**Electron transfer flavoprotein subunit alpha (etfA) in Mycobacterium tuberculosis**

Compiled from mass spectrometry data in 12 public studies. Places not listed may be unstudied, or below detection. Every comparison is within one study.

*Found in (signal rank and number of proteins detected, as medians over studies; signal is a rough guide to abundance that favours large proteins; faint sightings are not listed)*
- cultured cells; no. 18 of 2000 (11 studies, middle half 12 to 30)

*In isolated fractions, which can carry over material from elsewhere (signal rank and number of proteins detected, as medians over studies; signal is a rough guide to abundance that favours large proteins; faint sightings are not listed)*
- cultured cells, culture medium; no. 26 of 760 (2 studies, 15 to 37)

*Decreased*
- culture filtrate of Mycobacterium tuberculosis clinical isolate S169 cultures | acid stress pH 4.5 vs pH 6.5 | 2.3-fold (n=3)